== Sodium/potassium-transporting ATPase subunit beta-2 (ATP1B2), Homo sapiens [P14415] ==

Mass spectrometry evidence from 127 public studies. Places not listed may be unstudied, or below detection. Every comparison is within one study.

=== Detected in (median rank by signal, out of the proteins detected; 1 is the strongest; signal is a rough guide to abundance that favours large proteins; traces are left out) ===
cerebellum  no. 150 of 3700 (5 studies, 73 to 260)
brainstem  no. 180 of 4000 (1 study)
perirhinal cortex  no. 240 of 4900 (1 study)
entorhinal cortex  no. 250 of 4800 (1 study)
temporal cortex  no. 260 of 4800 (2 studies, 190 to 340)
cerebral cortex  no. 300 of 5500 (5 studies, 170 to 450)
hippocampal graft (Homo sapiens with Mus musculus)  no. 490 of 7600 (1 study)
occipital cortex  no. 360 of 3800 (1 study)
retina  no. 390 of 4100 (2 studies, 380 to 400)
amygdala  no. 260 of 1700 (1 study)
parietal cortex  no. 400 of 3700 (1 study)
substantia nigra  no. 390 of 3200 (4 studies, 280 to 810)
olfactory bulb  no. 390 of 3000 (2 studies, 200 to 580)
Purkinje cells  no. 430 of 3400 (1 study)
hippocampus  no. 480 of 4100 (4 studies, 210 to 1100)
brain  no. 520 of 4500 (4 studies, 390 to 780)
medulla oblongata  no. 420 of 2900 (1 study)
frontal cortex  no. 560 of 3500 (6 studies, 380 to 830)
premotor cortex  no. 610 of 3700 (1 study)
cerebellar cortex  no. 390 of 1500 (1 study)
high-grade glioma  no. 760 of 3500 (2 studies, 400 to 1100)
temporal artery  no. 870 of 4200 (1 study)
motor cortex  no. 750 of 3000 (1 study)
dentate gyrus  no. 950 of 4900 (1 study)
differentiated neural progenitor cells  no. 1100 of 5900 (1 study)
temporal lobe  no. 880 of 3800 (1 study)
CA1 region of hippocampus  no. 1100 of 5300 (1 study)
sensorimotor cortex  no. 880 of 3200 (1 study)
white matter  no. 710 of 2000 (6 studies, 280 to 870)
cerebrospinal fluid  no. 560 of 1200 (2 studies, 410 to 710)
dorsolateral prefrontal cortex  no. 900 of 2800 (1 study)
middle temporal gyrus  no. 1000 of 3200 (1 study)
patient-derived glioblastoma cells  no. 1200 of 4100 (1 study)
occipital artery  no. 1200 of 4200 (1 study)
epiretinal membrane  no. 690 of 1200 (1 study)
glioblastoma  no. 1000 of 2300 (3 studies, 710 to 1200)
meninges  no. 1100 of 2800 (2 studies, 450 to 1800)
adrenal gland  no. 1800 of 6300 (1 study)
iPSC-derived neurons  no. 1900 of 6800 (4 studies, 1600 to 2700)
cortical organoids  no. 1700 of 4900 (4 studies, 1300 to 2100)
prefrontal cortex  no. 1100 of 1600 (3 studies, 240 to 1200)
LGG275 astrocytoma cells  no. 2000 of 5300 (1 study)
diffuse intrinsic pontine glioma cells  no. 1400 of 2600 (1 study)
induced neurons  no. 2600 of 8700 (2 studies, 2500 to 2800)
glioblastoma tumor  no. 1600 of 3100 (1 study)
telencephalic organoids  no. 2200 of 5900 (1 study)
pheochromocytoma cells  no. 1700 of 3600 (1 study)
midbrain organoids  no. 1900 of 4400 (2 studies, 1100 to 2700)
heart  no. 1500 of 2800 (1 study)
blood  no. 1700 of 3400 (1 study)
iPSC-derived cortical neurons  no. 2200 of 5500 (2 studies, 2000 to 2400)
medulloblastoma  no. 2700 of 8200 (1 study)
medulloblastoma tumor  no. 2800 of 8300 (1 study)
differentiated neurons  no. 1800 of 3200 (1 study)
craniopharyngioma  no. 1900 of 3600 (1 study)
iris  no. 1800 of 2800 (1 study)
iPSC-derived cardioids  no. 2500 of 4600 (1 study)
iPSC-derived midbrain dopaminergic neurons  no. 3000 of 6800 (2 studies, 2400 to 3700)
iPSC-derived cardiac cells  no. 3100 of 6800 (1 study)
brain organoids (Homo sapiens with Oropouche virus)  no. 2800 of 5200 (1 study)
cerebral organoids  no. 3200 of 6500 (6 studies, 1300 to 4100)
iPSC-derived neural cells  no. 3700 of 8300 (1 study)
iPSC-derived dopaminergic neurons  no. 3900 of 8800 (1 study)
iPSC-derived astrocytes (Homo sapiens with JC polyomavirus)  no. 4300 of 7600 (1 study)
thoracic aorta  no. 4200 of 6800 (1 study)
iPSC-derived midbrain progenitor cells  no. 4300 of 6700 (1 study)
articular chondrocytes  no. 4500 of 7200 (1 study)
cardiac organoids  no. 4300 of 6600 (1 study)
iPSC-derived cardiomyocytes  no. 4500 of 6500 (3 studies, 2700 to 4600)
iPSC-derived neuronal cells  no. 5000 of 7600 (1 study)
RKO cells  no. 5000 of 7400 (1 study)

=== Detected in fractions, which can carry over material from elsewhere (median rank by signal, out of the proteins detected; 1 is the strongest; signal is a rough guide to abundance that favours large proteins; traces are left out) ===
retina, RIPA buffer extract  no. 95 of 4600 (1 study)
prefrontal cortex, large extracellular vesicles  no. 48 of 1100 (1 study)
angular gyrus, sarkosyl-insoluble fraction  no. 170 of 7500 (1 study)
cerebral cortex, microvessels  no. 290 of 6100 (1 study)
prefrontal cortex, small extracellular vesicles  no. 86 of 510 (1 study)
middle frontal gyrus, membranes  no. 170 of 1700 (1 study)
cerebral cortex, synaptoneurosomes  no. 320 of 5400 (1 study)
hippocampus, RIPA buffer extract  no. 310 of 4200 (1 study)
angular gyrus, Sarkosyl-soluble fraction  no. 350 of 4000 (1 study)
brain, extracellular vesicles  no. 280 of 2400 (2 studies, 250 to 300)
white matter, extracellular vesicles  no. 340 of 3500 (1 study)
spinal cord, synaptoneurosomes  no. 540 of 5500 (1 study)
brain microvessels, microvessels  no. 310 of 1600 (1 study)
brain, extracellular matrix  no. 300 of 1200 (1 study)
frontal cortex, high-speed pellet  no. 320 of 1100 (1 study)
brain white matter, myelin  no. 780 of 4600 (1 study)
retina, lysis buffer extract  no. 1000 of 4400 (1 study)

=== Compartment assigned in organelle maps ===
plasma membrane  iNeurons

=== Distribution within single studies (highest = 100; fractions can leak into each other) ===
fractions of HEK293T cells: microsomes 100, SEC61b-positive ER membrane vesicles 60, whole 38

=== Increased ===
7 days storage vs immediate processing, citrate tube, in large extracellular vesicles isolated from blood plasma of healthy adults: quantified only in Citrate 7 d (n=3)
cortical organoids (IDMA medium) vs undifferentiated iPSCs, in 10-week cortical organoids differentiated from human induced pluripotent stem cells vs human induced pluripotent stem cells (UCLiOO017-A-1 line): quantified only in IDMA organoid (n=3)
cortical organoids (BrainPhys medium) vs undifferentiated iPSCs, in 10-week cortical organoids differentiated from human induced pluripotent stem cells vs human induced pluripotent stem cells (UCLiOO017-A-1 line): quantified only in BrainPhys organoid (n=3)
30 days of differentiation vs undifferentiated stem cells, in human neocortex-derived neuroepithelial stem cell cultures: 4.9× (n=3)
60 days of differentiation vs undifferentiated stem cells, in human neocortex-derived neuroepithelial stem cell cultures: 12× (n=3)
90 days of differentiation vs undifferentiated stem cells, in human neocortex-derived neuroepithelial stem cell cultures: 16× (n=3)
120 days of differentiation vs undifferentiated stem cells, in human neocortex-derived neuroepithelial stem cell cultures: 9.7× (n=2)
late basophilic stage vs proerythroblast/early basophilic stage, in FACS-sorted erythroid cells from in vitro differentiation of human CD34+ hematopoietic stem and progenitor cells: 1.9× (n=4)
polychromatophilic stage vs late basophilic stage, in FACS-sorted erythroid cells from in vitro differentiation of human CD34+ hematopoietic stem and progenitor cells: 1.8× (n=4)
YRDC knockdown vs control knockdown, both in high threonine medium, in human GSC456 glioblastoma stem cells: 1.4× (n=4)
TM9SF2 knockdown vs non-targeting shRNA control, in human H460 lung cancer cells: 1.5× (n=3)
day 1 vs day 0 of neuronal differentiation, in H9 human embryonic stem cells differentiating into induced neurons by NGN2 induction: 1.3× (n=2)
day 2 vs day 0 of neuronal differentiation, in H9 human embryonic stem cells differentiating into induced neurons by NGN2 induction: 4.5× (n=2)
day 4 vs day 0 of neuronal differentiation, in H9 human embryonic stem cells differentiating into induced neurons by NGN2 induction: 13× (n=2)
day 6 vs day 0 of neuronal differentiation, in H9 human embryonic stem cells differentiating into induced neurons by NGN2 induction: 12× (n=2); this study has 3 more such comparisons
day 7 of neuronal induction vs undifferentiated iPSCs, in human iPSC-derived cells carrying doxycycline-inducible NGN2, cultured feeder-free: 6× (n=3)
day 14 of neuronal induction vs undifferentiated iPSCs, in human iPSC-derived cells carrying doxycycline-inducible NGN2, cultured feeder-free: 7.6× (n=3)
day 7 of neuronal differentiation vs undifferentiated iPSCs, in human KOLF2.1J iPSCs differentiated into neurons in culture: 3.9× (n=5)
day 10 of neuronal differentiation vs undifferentiated iPSCs, in human KOLF2.1J iPSCs differentiated into neurons in culture: 4.6× (n=5)
day 14 of neuronal differentiation vs undifferentiated iPSCs, in human KOLF2.1J iPSCs differentiated into neurons in culture: 5.7× (n=5)
day 21 of neuronal differentiation vs undifferentiated iPSCs, in human KOLF2.1J iPSCs differentiated into neurons in culture: 9.2× (n=5)
day 28 of neuronal differentiation vs undifferentiated iPSCs, in human KOLF2.1J iPSCs differentiated into neurons in culture: 8.6× (n=5)
ATP6V1E1 knockdown vs non-targeting control, in lysosomes isolated by Lyso-IP from human K562 CRISPRi cells (total lysosomal extract): 2.2× (n=3)
imatinib vs untreated in K562, in human K562 chronic myeloid leukemia cells and their imatinib-resistant derivative ImR: 1.7× (n=4)
day 3 vs day 0 of neuronal induction, 2D culture, in human ReNcell neural stem cells differentiated into neurons: 2× (n=2)
day 8 vs day 0 of neuronal induction, 2D culture, in human ReNcell neural stem cells differentiated into neurons: 5.9× (n=2)
day 18 vs day 0 of neuronal induction, 2D culture, in human ReNcell neural stem cells differentiated into neurons: 6.4× (n=2)
day 3 vs day 0 of neuronal induction, 3D culture, in human ReNcell neural stem cells differentiated into neurons: 1.9× (n=2); this study has 2 more such comparisons
day 60 vs day 40, in intact dorsal forebrain-enriched telencephalic organoids grown from human H9 embryonic stem cells: 1.4× (n=3)
day 90 vs day 60, in intact dorsal forebrain-enriched telencephalic organoids grown from human H9 embryonic stem cells: 1.6× (n=3)

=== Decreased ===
etoposide-resistant WERI-ETOR vs parental WERI-RB1, in human WERI-RB1 retinoblastoma cells: 3.2× (n=5)

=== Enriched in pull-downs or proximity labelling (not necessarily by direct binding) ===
surface-biotinylated capture vs control capture, hypoxia, in streptavidin pull-downs from patient-derived glioblastoma culture U3017MG: 6.2× (n=3)

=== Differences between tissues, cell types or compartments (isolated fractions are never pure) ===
density fraction 4 (endo-lysosomal-enriched EVs) vs fraction 1 (plasma membrane-enriched EVs), in extracellular vesicles isolated by density gradient from postmortem brain tissue of individuals with Alzheimer's disease: 1.7× higher (n=8)
density fraction 7 (mitochondria-enriched EVs) vs fraction 4 (endo-lysosomal-enriched EVs), in extracellular vesicles isolated by density gradient from postmortem brain tissue of individuals with Alzheimer's disease: 1.9× higher (n=8)
density fraction 8 vs fraction 1, in extracellular vesicles isolated by density gradient from postmortem brain tissue of individuals with Alzheimer's disease: 2.6× higher (n=5)
microsomes vs cell lysate, in human HEK293T cells expressing cleavable epitope-tagged SEC61b: 2.5× higher (n=3)
CD44-negative GLAST-negative oligodendrocyte-like cells vs CD44-positive GLAST-positive astrocyte-like cells, in sorted cells of the IDH1-mutant astrocytoma-derived line LGG275 after growth factor withdrawal: 3.6× lower (n=3)
white matter vs cortex in control brain, in laser-microdissected formalin-fixed post-mortem human brain tissue: 1.7× lower (n=3)